Drosophila melanogaster Gp93 (Heat shock protein 83)

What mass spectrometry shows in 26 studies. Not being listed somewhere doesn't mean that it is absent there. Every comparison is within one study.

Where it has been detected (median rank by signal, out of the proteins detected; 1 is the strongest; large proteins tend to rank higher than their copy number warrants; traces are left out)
  S2R+ cells | no. 18 of 4200 (1 study)
  S2 cells | no. 20 of 1400 (1 study)
  male accessory gland | no. 23 of 1500 (1 study)
  prepupa | no. 61 of 6900 (1 study)
  S2 cells (Drosophila melanogaster with Cricket paralysis virus) | no. 26 of 750 (2 studies, 21 to 32)
  trachea | no. 27 of 700 (1 study)
  testis | no. 92 of 5700 (1 study)
  midgut | no. 68 of 1400 (3 studies, 33 to 170)
  larva | no. 160 of 5100 (2 studies, 96 to 220)
  flight muscle | no. 120 of 2200 (1 study)
  embryo | no. 200 of 1600 (1 study)
  whole body | no. 320 of 3100 (3 studies, 240 to 560)
  head | no. 750 of 5300 (3 studies, 410 to 810)
  female reproductive tract | no. 460 of 1700 (1 study)

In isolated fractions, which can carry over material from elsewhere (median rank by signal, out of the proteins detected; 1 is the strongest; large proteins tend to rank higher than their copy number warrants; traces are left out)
  S2 cells, lipid droplets | no. 12 of 4100 (1 study)
  L2-4 cells, membranes | no. 77 of 3900 (1 study)
  L2-4 cells, soluble nuclear extract | no. 140 of 3800 (1 study)
  L2-4 cells, chromatin | no. 180 of 3400 (1 study)
  L2-4 cells, cytoplasm | no. 200 of 3300 (1 study)
  L2-4 cells, final pellet | no. 310 of 3300 (1 study)
  Kc167 cells, nucleus | no. 370 of 3600 (1 study)
  brain, mitochondria | no. 290 of 2000 (1 study)

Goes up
  dissected guts of adult female Drosophila melanogaster; P. entomophila infection (16 h) vs uninfected: 2x (n=5)
  indirect flight muscles of adult Drosophila melanogaster; salm knockdown vs wild type: 1.8x (n=2)

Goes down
  fat body of third instar Drosophila melanogaster larvae; POLγ exonuclease-deficient mtDNA mutator vs tamas wild-type control: 2x (n=4)

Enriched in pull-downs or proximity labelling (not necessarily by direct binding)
  NeutrAvidin pull-downs of biotinylated proteins from fat body of Drosophila melanogaster larvae 6 h after wing imaginal disc ablation; Golgi Mgat2-TurboID vs cytosolic V5-TurboID labeling: 110x (n=3)
  NeutrAvidin pull-downs of biotinylated proteins from fat body of Drosophila melanogaster larvae 6 h after wing imaginal disc ablation; ER BirA*G3-ER vs cytosolic V5-TurboID labeling: 55x (n=3)
  NeutrAvidin pull-downs of biotinylated proteins from fat body of Drosophila melanogaster larvae 6 h after wing imaginal disc ablation; Golgi Mgat2-TurboID vs lacZ without TurboID: 26x (n=3)
  NeutrAvidin pull-downs of biotinylated proteins from fat body of Drosophila melanogaster larvae 0 h after wing imaginal disc ablation; Golgi Mgat2-TurboID vs cytosolic V5-TurboID labeling: 120x (n=3); this study has 4 more such comparisons
  co-immunoprecipitates from Drosophila melanogaster tissue; Sickie co-immunoprecipitation vs mCherry control: quantified only in Sickie pull-down (n=3)
  biotinylated proteins pulled down from larval hemolymph of Drosophila melanogaster expressing a biotin ligase in the fat body; Golgi Mgat2-TurboID vs cytosolic V5-TurboID: quantified only in Golgi Mgat2-TurboID (n=3)
  streptavidin pull-downs of biotinylated proteins from Drosophila S2 cells; dSTING-MiniTurbo pull-down vs EGFP control: 7.9x (n=6)

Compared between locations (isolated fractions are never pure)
  Drosophila melanogaster; jump muscle vs flight muscle: 1.6x higher (n=2)